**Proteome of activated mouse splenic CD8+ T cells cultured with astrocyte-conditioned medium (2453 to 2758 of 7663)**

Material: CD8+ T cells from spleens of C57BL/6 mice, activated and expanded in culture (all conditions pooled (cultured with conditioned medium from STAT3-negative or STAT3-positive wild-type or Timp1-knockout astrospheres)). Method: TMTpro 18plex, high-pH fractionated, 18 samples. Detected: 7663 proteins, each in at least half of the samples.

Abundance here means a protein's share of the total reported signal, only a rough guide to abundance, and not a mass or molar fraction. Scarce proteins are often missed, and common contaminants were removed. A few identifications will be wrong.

Snrpb/Snrpn (Small nuclear ribonucleoprotein-associated protein B) [P27048]: 0.012%; Plcg2 (1-phosphatidylinositol 4,5-bisphosphate phosphodiesterase gamma-2) [Q8CIH5]: 0.012%; Odr4 (Protein odr-4 homolog) [Q4PJX1]: 0.012%; Gss (Glutathione synthetase) [P51855]: 0.012%; Inppl1 (Phosphatidylinositol 3,4,5-trisphosphate 5-phosphatase 2) [Q6P549]: 0.012%; Brox (BRO1 domain-containing protein BROX) [Q8K2Q7]: 0.012%; Atr (Serine/threonine-protein kinase ATR) [Q9JKK8]: 0.012%; Edem3 (ER degradation-enhancing alpha-mannosidase-like protein 3) [Q2HXL6]: 0.012%; Pebp1 (Phosphatidylethanolamine-binding protein 1) [P70296]: 0.012%; Capg (Macrophage-capping protein) [P24452]: 0.012%; Rpl13 (Large ribosomal subunit protein eL13) [P47963]: 0.012%; Noa1 (Nitric oxide-associated protein 1) [Q9JJG9]: 0.012%; Mat2b (Methionine adenosyltransferase 2 subunit beta) [Q99LB6]: 0.012%; Mta3 (Metastasis-associated protein MTA3) [Q924K8]: 0.012%; Cwf19l1 (CWF19-like protein 1) [Q8CI33]: 0.012%; Prrc1 (Protein PRRC1) [Q3UPH1]: 0.012%; Appl1 (DCC-interacting protein 13-alpha) [Q8K3H0]: 0.012%; Tubb3 (Tubulin beta-3 chain) [Q9ERD7]: 0.012%; Csnk1a1 (Casein kinase I isoform alpha) [Q8BK63]: 0.012%; Parg (Poly(ADP-ribose) glycohydrolase) [O88622]: 0.012%; Fancd2 (Fanconi anemia group D2 protein homolog) [Q80V62]: 0.012%; Ehd3 (EH domain-containing protein 3) [Q9QXY6]: 0.012%.
Trim21 (E3 ubiquitin-protein ligase TRIM21) [Q62191]: 0.012%; Prmt3 (Protein arginine N-methyltransferase 3) [Q922H1]: 0.012%; Cers5 (Ceramide synthase 5) [Q9D6K9]: 0.012%; Eif2b1 (Translation initiation factor eIF2B subunit alpha) [Q99LC8]: 0.012%; Psmd14 (26S proteasome non-ATPase regulatory subunit 14) [O35593]: 0.012%; Csad (Cysteine sulfinic acid decarboxylase) [Q9DBE0]: 0.012%; Acbd3 (Golgi resident protein GCP60) [Q8BMP6]: 0.012%; Atp11b (Phospholipid-transporting ATPase IF) [Q6DFW5]: 0.012%; Farsa (Phenylalanine--tRNA ligase alpha subunit) [Q8C0C7]: 0.012%; Ranbp9 (Ran-binding protein 9) [P69566]: 0.012%; Itpr1 (Inositol 1,4,5-trisphosphate-gated calcium channel ITPR1) [P11881]: 0.012%; Ncstn (Nicastrin) [P57716]: 0.012%; Baiap2 (BAR/IMD domain-containing adapter protein 2) [Q8BKX1]: 0.012%; Septin8 (Septin-8) [Q8CHH9]: 0.012%; Cactin (Splicing factor Cactin) [Q9CS00]: 0.012%; Trpv2 (Transient receptor potential cation channel subfamily V member 2) [Q9WTR1]: 0.012%; Dyrk1a (Dual specificity tyrosine-phosphorylation-regulated kinase 1A) [Q61214]: 0.012%; Slc38a1 (Sodium-coupled neutral amino acid symporter 1) [Q8K2P7]: 0.012%; Cops3 (COP9 signalosome complex subunit 3) [O88543]: 0.012%; Celf1 (CUGBP Elav-like family member 1) [P28659]: 0.012%; Mrpl44 (Large ribosomal subunit protein mL44) [Q9CY73]: 0.012%; Serpinb1a (Leukocyte elastase inhibitor A) [Q9D154]: 0.012%.
Gtf2f1 (General transcription factor IIF subunit 1) [Q3THK3]: 0.012%; Chuk (Inhibitor of nuclear factor kappa-B kinase subunit alpha) [Q60680]: 0.012%; Psmd9 (26S proteasome non-ATPase regulatory subunit 9) [Q9CR00]: 0.012%; Qrsl1 (Glutamyl-tRNA(Gln) amidotransferase subunit A, mitochondrial) [Q9CZN8]: 0.012%; Rcc1 (Regulator of chromosome condensation) [Q8VE37]: 0.012%; Pigk (GPI-anchor transamidase) [Q9CXY9]: 0.012%; Med16 (Mediator of RNA polymerase II transcription subunit 16) [Q6PGF3]: 0.012%; Nptn (Neuroplastin) [P97300]: 0.012%; Ranbp1 (Ran-specific GTPase-activating protein) [P34022]: 0.012%; Hmbs (Porphobilinogen deaminase) [P22907]: 0.012%; Lnpk (Endoplasmic reticulum junction formation protein lunapark) [Q7TQ95]: 0.012%; Plxna1 (Plexin-A1) [P70206]: 0.012%; Tk1 (Thymidine kinase, cytosolic) [P04184]: 0.012%; Use1 (Vesicle transport protein USE1) [Q9CQ56]: 0.012%; Uap1 (UDP-N-acetylhexosamine pyrophosphorylase) [Q91YN5]: 0.012%; Rbck1 (RanBP-type and C3HC4-type zinc finger-containing protein 1) [Q9WUB0]: 0.012%; Ppih (Peptidyl-prolyl cis-trans isomerase H) [Q9D868]: 0.012%; Parl (Presenilin-associated rhomboid-like protein, mitochondrial) [Q5XJY4]: 0.012%; Q6PIU9 (Uncharacterized protein FLJ45252 homolog): 0.012%; Coa7 (Cytochrome c oxidase assembly factor 7) [Q921H9]: 0.012%; Sh3bgrl3 (SH3 domain-binding glutamic acid-rich-like protein 3) [Q91VW3]: 0.012%; Vps51 (Vacuolar protein sorting-associated protein 51 homolog) [Q3UVL4]: 0.012%.
Ndufa4 (Cytochrome c oxidase subunit NDUFA4) [Q62425]: 0.012%; Adrm1 (Proteasomal ubiquitin receptor ADRM1) [Q9JKV1]: 0.012%; Psma2 (Proteasome subunit alpha type-2) [P49722]: 0.012%; Septin3 (Neuronal-specific septin-3) [Q9Z1S5]: 0.012%; Nucb2 (Nucleobindin-2) [P81117]: 0.012%; Spc25 (Kinetochore protein Spc25) [Q3UA16]: 0.012%; Myh14 (Myosin-14) [Q6URW6]: 0.012%; Foxk1 (Forkhead box protein K1) [P42128]: 0.012%; Nup37 (Nucleoporin Nup37) [Q9CWU9]: 0.012%; Ddx31 (ATP-dependent DNA helicase DDX31) [Q6NZQ2]: 0.012%; Naa10 (N-alpha-acetyltransferase 10) [Q9QY36]: 0.012%; Vps33a (Vacuolar protein sorting-associated protein 33A) [Q9D2N9]: 0.012%; Isyna1 (Inositol-3-phosphate synthase 1) [Q9JHU9]: 0.012%; Mrpl41 (Large ribosomal subunit protein mL41) [Q9CQN7]: 0.012%; Cdca7l (Cell division cycle-associated 7-like protein) [Q922M5]: 0.012%; Ccdc124 (Coiled-coil domain-containing protein 124) [Q9D8X2]: 0.012%; Akap10 (A-kinase anchor protein 10, mitochondrial) [O88845]: 0.012%; Rnf31 (E3 ubiquitin-protein ligase RNF31) [Q924T7]: 0.012%; Mrpl46 (Large ribosomal subunit protein mL46) [Q9EQI8]: 0.012%; Arid4a (AT-rich interactive domain-containing protein 4A) [F8VPQ2]: 0.012%; Farp1 (FERM, ARHGEF and pleckstrin domain-containing protein 1) [F8VPU2]: 0.012%; Dgcr8 (Microprocessor complex subunit DGCR8) [Q9EQM6]: 0.012%.
Cryab (Alpha-crystallin B chain) [P23927]: 0.012%; Atp6v1d (V-type proton ATPase subunit D) [P57746]: 0.012%; Sort1 (Sortilin) [Q6PHU5]: 0.012%; Rps6kb1 (Ribosomal protein S6 kinase beta-1) [Q8BSK8]: 0.012%; Orc1 (Origin recognition complex subunit 1) [Q9Z1N2]: 0.012%; Itgb3 (Integrin beta-3) [O54890]: 0.012%; Atp6v0a2 (V-type proton ATPase 116 kDa subunit a 2) [P15920]: 0.012%; Gna11 (Guanine nucleotide-binding protein subunit alpha-11) [P21278]: 0.012%; Anapc5 (Anaphase-promoting complex subunit 5) [Q8BTZ4]: 0.012%; Rbm12b2 (RNA-binding protein 12B-B) [Q66JV4]: 0.012%; Psme3ip1 (PSME3-interacting protein) [Q91WE2]: 0.012%; Sars2 (Serine--tRNA ligase, mitochondrial) [Q9JJL8]: 0.012%; Wtap (Pre-mRNA-splicing regulator WTAP) [Q9ER69]: 0.012%; Sdf4 (45 kDa calcium-binding protein) [Q61112]: 0.012%; Mrps23 (Small ribosomal subunit protein mS23) [Q8VE22]: 0.012%; Carm1 (Histone-arginine methyltransferase CARM1) [Q9WVG6]: 0.012%; Uck2 (Uridine-cytidine kinase 2) [Q99PM9]: 0.012%; Chmp1a (Charged multivesicular body protein 1a) [Q921W0]: 0.012%; Mfap1b/Mfap1a (Microfibrillar-associated protein 1B) [C0HKD9]: 0.012%; Cbx4 (E3 SUMO-protein ligase CBX4) [O55187]: 0.012%; Adam8 (Disintegrin and metalloproteinase domain-containing protein 8) [Q05910]: 0.012%; Wdr76 (WD repeat-containing protein 76) [A6PWY4]: 0.012%.
Prkacb (cAMP-dependent protein kinase catalytic subunit beta) [P68181]: 0.012%; Cd8b (T-cell surface glycoprotein CD8 beta chain) [P10300]: 0.012%; Eci1 (Enoyl-CoA delta isomerase 1, mitochondrial) [P42125]: 0.012%; Nt5c2 (Cytosolic purine 5'-nucleotidase) [Q3V1L4]: 0.012%; Mapk9 (Mitogen-activated protein kinase 9) [Q9WTU6]: 0.012%; Mrpl58 (Large ribosomal subunit protein mL62) [Q8R035]: 0.012%; Hmgn2 (Non-histone chromosomal protein HMG-17) [P09602]: 0.012%; Noc4l (Nucleolar complex protein 4 homolog) [Q8BHY2]: 0.012%; Man2c1 (Alpha-mannosidase 2C1) [Q91W89]: 0.012%; Urb2 (URB2 ribosome biogenesis 2 homolog (S. cerevisiae)) [E9Q7L1]: 0.012%; Map2k2 (Dual specificity mitogen-activated protein kinase kinase 2) [Q63932]: 0.012%; Rnh1 (Ribonuclease inhibitor) [Q91VI7]: 0.012%; Aldh7a1 (Alpha-aminoadipic semialdehyde dehydrogenase) [Q9DBF1]: 0.012%; Ralbp1 (RalA-binding protein 1) [Q62172]: 0.012%; Arid4b (AT-rich interactive domain-containing protein 4B) [A2CG63]: 0.012%; Ncam1 (Neural cell adhesion molecule 1) [P13595]: 0.012%; Prkra (Interferon-inducible double-stranded RNA-dependent protein kinase activator A) [Q9WTX2]: 0.012%; Tomm40 (Mitochondrial import receptor subunit TOM40 homolog) [Q9QYA2]: 0.012%; Mcm3ap (Germinal-center associated nuclear protein) [Q9WUU9]: 0.012%; Casp3 (Caspase-3) [P70677]: 0.012%; Xpot (Exportin-T) [Q9CRT8]: 0.012%; Nipsnap1 (Protein NipSnap homolog 1) [O55125]: 0.012%.
Cdk5 (Cyclin-dependent kinase 5) [P49615]: 0.012%; Dip2c (Disco interacting protein 2 homolog C) [E9PWR4]: 0.012%; Sntb1 (Beta-1-syntrophin) [Q99L88]: 0.012%; Cfdp1 (Craniofacial development protein 1) [O88271]: 0.012%; Stx5 (Syntaxin-5) [Q8K1E0]: 0.012%; Cryzl1 (Quinone oxidoreductase-like protein 1) [Q921W4]: 0.012%; Smc6 (Structural maintenance of chromosomes protein 6) [Q924W5]: 0.012%; Herc2 (E3 ubiquitin-protein ligase HERC2) [Q4U2R1]: 0.012%; Ranbp3 (Ran-binding protein 3) [Q9CT10]: 0.012%; Rsu1 (Ras suppressor protein 1) [Q01730]: 0.012%; Lsm3 (U6 snRNA-associated Sm-like protein LSm3) [P62311]: 0.012%; Uqcrh (Cytochrome b-c1 complex subunit 6, mitochondrial) [P99028]: 0.012%; Prkca (Protein kinase C alpha type) [P20444]: 0.012%; Txndc9 (Thioredoxin domain-containing protein 9) [Q9CQ79]: 0.012%; Ufd1 (Ubiquitin recognition factor in ER-associated degradation protein 1) [P70362]: 0.012%; Ndufaf7 (Protein arginine methyltransferase NDUFAF7, mitochondrial) [Q9CWG8]: 0.012%; Srsf10 (Serine/arginine-rich splicing factor 10) [Q9R0U0]: 0.011%; Ivns1abp (Influenza virus NS1A-binding protein homolog) [Q920Q8]: 0.011%; Cenpv (Centromere protein V) [Q9CXS4]: 0.011%; Cfap20 (Cilia- and flagella-associated protein 20) [Q8BTU1]: 0.011%; Nip7 (60S ribosome subunit biogenesis protein NIP7 homolog) [Q9CXK8]: 0.011%; Aurkb (Aurora kinase B) [O70126]: 0.011%.
Mrpl22 (Large ribosomal subunit protein uL22m) [Q8BU88]: 0.011%; Galnt1 (Polypeptide N-acetylgalactosaminyltransferase 1) [O08912]: 0.011%; Cirbp (Cold-inducible RNA-binding protein) [P60824]: 0.011%; Eif3f (Eukaryotic translation initiation factor 3 subunit F) [Q9DCH4]: 0.011%; Mbnl1 (Muscleblind-like protein 1) [Q9JKP5]: 0.011%; Rab5c (Ras-related protein Rab-5C) [P35278]: 0.011%; Rps25 (Small ribosomal subunit protein eS25) [P62852]: 0.011%; Prpf38a (Pre-mRNA-splicing factor 38A) [Q4FK66]: 0.011%; Cnpy2 (Protein canopy homolog 2) [Q9QXT0]: 0.011%; Golm2 (Protein GOLM2) [Q6P2L7]: 0.011%; Tuba8 (Tubulin alpha-8 chain) [Q9JJZ2]: 0.011%; Hmgb2 (High mobility group protein B2) [P30681]: 0.011%; Wdr48 (WD repeat-containing protein 48) [Q8BH57]: 0.011%; Rdh13 (Retinol dehydrogenase 13) [Q8CEE7]: 0.011%; Wdr5 (WD repeat-containing protein 5) [P61965]: 0.011%; Acsbg1 (Long-chain-fatty-acid--CoA ligase ACSBG1) [Q99PU5]: 0.011%; Vps52 (Vacuolar protein sorting-associated protein 52 homolog) [Q8C754]: 0.011%; Akr1b10 (aldose reductase) [G5E895]: 0.011%; Brd7 (Bromodomain-containing protein 7) [O88665]: 0.011%; Wdr70 (WD repeat-containing protein 70) [Q3TWF6]: 0.011%; Hemgn (Hemogen) [Q9ERZ0]: 0.011%; Tbc1d10c (Carabin) [Q8C9V1]: 0.011%.
Ncapd3 (Condensin-2 complex subunit D3) [Q6ZQK0]: 0.011%; Pgs1 (CDP-diacylglycerol--glycerol-3-phosphate 3-phosphatidyltransferase, mitochondrial) [Q8BHF7]: 0.011%; Osbp (Oxysterol-binding protein 1) [Q3B7Z2]: 0.011%; Kpna1 (Importin subunit alpha-5) [Q60960]: 0.011%; Chmp5 (Charged multivesicular body protein 5) [Q9D7S9]: 0.011%; Fads1 (Acyl-CoA (8-3)-desaturase) [Q920L1]: 0.011%; Aak1 (AP2-associated protein kinase 1) [Q3UHJ0]: 0.011%; Ptma (Prothymosin alpha) [P26350]: 0.011%; Coasy (Bifunctional coenzyme A synthase) [Q9DBL7]: 0.011%; Dnajb11 (DnaJ homolog subfamily B member 11) [Q99KV1]: 0.011%; Ppil4 (Peptidyl-prolyl cis-trans isomerase-like 4) [Q9CXG3]: 0.011%; Atp5mg (ATP synthase F(0) complex subunit g, mitochondrial) [Q9CPQ8]: 0.011%; Ostf1 (Osteoclast-stimulating factor 1) [Q62422]: 0.011%; Lgals9 (Galectin-9) [O08573]: 0.011%; Ly75 (Lymphocyte antigen 75) [Q60767]: 0.011%; Ggh (Gamma-glutamyl hydrolase) [Q9Z0L8]: 0.011%; Arhgef7 (Rho guanine nucleotide exchange factor 7) [Q9ES28]: 0.011%; Nol10 (Nucleolar protein 10) [Q5RJG1]: 0.011%; Ncbp3 (Nuclear cap-binding protein subunit 3) [Q8BZR9]: 0.011%; Man1b1 (Endoplasmic reticulum mannosyl-oligosaccharide 1,2-alpha-mannosidase) [A2AJ15]: 0.011%; Gpaa1 (GPI-anchor transamidase component GPAA1) [Q9WTK3]: 0.011%; Cpsf7 (Cleavage and polyadenylation specificity factor subunit 7) [Q8BTV2]: 0.011%.
Plxnd1 (Plexin-D1) [Q3UH93]: 0.011%; RTRAF (RNA transcription, translation and transport factor protein) [Q9CQE8]: 0.011%; Trim32 (E3 ubiquitin-protein ligase TRIM32) [Q8CH72]: 0.011%; Scrib (Protein scribble homolog) [Q80U72]: 0.011%; H1-2 (Histone H1.2) [P15864]: 0.011%; Washc2 (WASH complex subunit 2) [Q6PGL7]: 0.011%; Spryd4 (SPRY domain-containing protein 4) [Q91WK1]: 0.011%; Slu7 (Pre-mRNA-splicing factor SLU7) [Q8BHJ9]: 0.011%; Tnks1bp1 (182 kDa tankyrase-1-binding protein) [P58871]: 0.011%; Rab27a (Ras-related protein Rab-27A) [Q9ERI2]: 0.011%; Synrg (Synergin gamma) [Q5SV85]: 0.011%; Prdx5 (Peroxiredoxin-5, mitochondrial) [P99029]: 0.011%; Enah (Protein enabled homolog) [Q03173]: 0.011%; Rpl35 (Large ribosomal subunit protein uL29) [Q6ZWV7]: 0.011%; Mettl13 (eEF1A lysine and N-terminal methyltransferase) [Q91YR5]: 0.011%; Stxbp1 (Syntaxin-binding protein 1) [O08599]: 0.011%; Psmd7 (26S proteasome non-ATPase regulatory subunit 7) [P26516]: 0.011%; Gnpat (Dihydroxyacetone phosphate acyltransferase) [P98192]: 0.011%; Tyw1 (S-adenosyl-L-methionine-dependent tRNA 4-demethylwyosine synthase TYW1) [Q8BJM7]: 0.011%; Tonsl (Tonsoku-like protein) [Q6NZL6]: 0.011%; Grsf1 (G-rich sequence factor 1) [Q8C5Q4]: 0.011%; Cdv3 (Protein CDV3) [Q4VAA2]: 0.011%.
Qsox2 (Sulfhydryl oxidase 2) [Q3TMX7]: 0.011%; Set (Protein SET) [Q9EQU5]: 0.011%; Rbmx (RNA-binding motif protein, X chromosome) [Q9WV02]: 0.011%; Hars2 (Histidine--tRNA ligase, mitochondrial) [Q99KK9]: 0.011%; Smarce1 (SWI/SNF-related matrix-associated actin-dependent regulator of chromatin subfamily E member 1) [O54941]: 0.011%; Ndufv2 (NADH dehydrogenase [ubiquinone] flavoprotein 2, mitochondrial) [Q9D6J6]: 0.011%; Cycs (Cytochrome c, somatic) [P62897]: 0.011%; Rsad2 (S-adenosylmethionine-dependent nucleotide dehydratase RSAD2) [Q8CBB9]: 0.011%; Pofut2 (GDP-fucose protein O-fucosyltransferase 2) [Q8VHI3]: 0.011%; Ints8 (Integrator complex subunit 8) [Q80V86]: 0.011%; Iigp1c (Interferon inducible GTPase 1C) [Q3UED7]: 0.011%; Unc13d (Protein unc-13 homolog D) [B2RUP2]: 0.011%; Dus3l (tRNA-dihydrouridine(47) synthase [NAD(P)(+)]-like) [Q91XI1]: 0.011%; Rrp9 (U3 small nucleolar RNA-interacting protein 2) [Q91WM3]: 0.011%; Mrpl24 (Large ribosomal subunit protein uL24m) [Q9CQ06]: 0.011%; Ints9 (Integrator complex subunit 9) [Q8K114]: 0.011%; Nedd9 (Enhancer of filamentation 1) [O35177]: 0.011%; Pcyox1l (Prenylcysteine oxidase 1-like) [Q8C7K6]: 0.011%; Slc12a4 (Solute carrier family 12 member 4) [Q9JIS8]: 0.011%; Snx9 (Sorting nexin-9) [Q91VH2]: 0.011%; Dnajc10 (DnaJ homolog subfamily C member 10) [Q9DC23]: 0.011%; Dtymk (Thymidylate kinase) [P97930]: 0.011%.
H2bc14/H2bc18 (Histone H2B type 1-M) [P10854]: 0.011%; Gtf2h2 (General transcription factor IIH subunit 2) [Q9JIB4]: 0.011%; Sord (Sorbitol dehydrogenase) [Q64442]: 0.011%; Tmem30a (Cell cycle control protein 50A) [Q8VEK0]: 0.011%; Msra (Mitochondrial peptide methionine sulfoxide reductase) [Q9D6Y7]: 0.011%; Ndufb7 (NADH dehydrogenase [ubiquinone] 1 beta subcomplex subunit 7) [Q9CR61]: 0.011%; Echdc1 (Ethylmalonyl-CoA decarboxylase) [Q9D9V3]: 0.011%; Strip1 (Striatin-interacting protein 1) [Q8C079]: 0.011%; Cyp2j6 (Cytochrome P450 2J6) [O54750]: 0.011%; Heatr3 (HEAT repeat-containing protein 3) [Q8BQM4]: 0.011%; Rpia (Ribose-5-phosphate isomerase) [P47968]: 0.011%; Polr2c (DNA-directed RNA polymerase II subunit RPB3) [P97760]: 0.011%; Riox1 (Ribosomal oxygenase 1) [Q9JJF3]: 0.011%; Trim12c (Tripartite motif-containing 12C) [D3Z3L3]: 0.011%; Erlec1 (Endoplasmic reticulum lectin 1) [Q8VEH8]: 0.011%; Plekha2 (Pleckstrin homology domain-containing family A member 2) [Q9ERS5]: 0.011%; Ercc4 (DNA repair endonuclease XPF) [Q9QZD4]: 0.011%; Prmt7 (Protein arginine N-methyltransferase 7) [Q922X9]: 0.011%; Map4k5 (Mitogen-activated protein kinase kinase kinase kinase 5) [Q8BPM2]: 0.011%; Tex264 (Testis-expressed protein 264 homolog) [E9Q137]: 0.011%; Arf6 (ADP-ribosylation factor 6) [P62331]: 0.011%; Mrps28 (Small ribosomal subunit protein bS1m) [Q9CY16]: 0.011%.
Zwilch (Protein zwilch homolog) [Q8R060]: 0.011%; Hspbp1 (Hsp70-binding protein 1) [Q99P31]: 0.011%; Emc7 (Endoplasmic reticulum membrane protein complex subunit 7) [Q9EP72]: 0.011%; Flot2 (Flotillin-2) [Q60634]: 0.011%; Arap1 (Arf-GAP with Rho-GAP domain, ANK repeat and PH domain-containing protein 1) [Q4LDD4]: 0.011%; Mecr (Enoyl-[acyl-carrier-protein] reductase, mitochondrial) [Q9DCS3]: 0.011%; Lyst (Lysosomal-trafficking regulator) [P97412]: 0.011%; Isg15 (Ubiquitin-like protein ISG15) [Q64339]: 0.011%; Ptpn1 (Tyrosine-protein phosphatase non-receptor type 1) [P35821]: 0.011%; Tefm (Transcription elongation factor, mitochondrial) [Q5SSK3]: 0.011%; RO60 (RNA-binding protein Ro60) [O08848]: 0.011%; Sar1b (Small COPII coat GTPase SAR1B) [Q9CQC9]: 0.011%; Nf1 (Neurofibromin) [Q04690]: 0.011%; Ikbkg (NF-kappa-B essential modulator) [O88522]: 0.011%; Snrpd2 (Small nuclear ribonucleoprotein Sm D2) [P62317]: 0.011%; Rps14 (Small ribosomal subunit protein uS11) [P62264]: 0.011%; Mtf2 (Metal-response element-binding transcription factor 2) [Q02395]: 0.011%; Uckl1 (Uridine-cytidine kinase-like 1) [Q91YL3]: 0.011%; Mcl1 (Induced myeloid leukemia cell differentiation protein Mcl-1 homolog) [P97287]: 0.011%; Hat1 (Histone acetyltransferase type B catalytic subunit) [Q8BY71]: 0.011%; Vps18 (Vacuolar protein sorting-associated protein 18 homolog) [Q8R307]: 0.011%; Fyn (Tyrosine-protein kinase Fyn) [P39688]: 0.011%.
Utp11 (Probable U3 small nucleolar RNA-associated protein 11) [Q9CZJ1]: 0.011%; Xdh (Xanthine dehydrogenase/oxidase) [Q00519]: 0.011%; Mrpl4 (Large ribosomal subunit protein uL4m) [Q9DCU6]: 0.011%; Gmppb (Mannose-1-phosphate guanylyltransferase catalytic subunit beta) [Q8BTZ7]: 0.011%; Prpsap2 (Phosphoribosyl pyrophosphate synthase-associated protein 2) [Q8R574]: 0.011%; Ppic (Peptidyl-prolyl cis-trans isomerase C) [P30412]: 0.011%; Bpnt2 (Golgi-resident adenosine 3',5'-bisphosphate 3'-phosphatase) [Q80V26]: 0.011%; Ndufa8 (NADH dehydrogenase [ubiquinone] 1 alpha subcomplex subunit 8) [Q9DCJ5]: 0.011%; Rgs3 (Regulator of G-protein signaling 3) [Q9DC04]: 0.011%; Dnajc1 (DnaJ homolog subfamily C member 1) [Q61712]: 0.011%; Met (Hepatocyte growth factor receptor) [P16056]: 0.011%; Psph (Phosphoserine phosphatase) [Q99LS3]: 0.011%; Ubxn1 (UBX domain-containing protein 1) [Q922Y1]: 0.011%; Ccdc88c (Protein Daple) [Q6VGS5]: 0.011%; Mrpl1 (Large ribosomal subunit protein uL1m) [Q99N96]: 0.011%; Zfp384 (Zinc finger protein 384) [E9Q1A5]: 0.011%; Fmnl2 (Formin-like protein 2) [A2APV2]: 0.011%; Golph3 (Golgi phosphoprotein 3) [Q9CRA5]: 0.011%; Snrpa1 (U2 small nuclear ribonucleoprotein A') [P57784]: 0.011%; Ttc27 (Tetratricopeptide repeat protein 27) [Q8CD92]: 0.011%.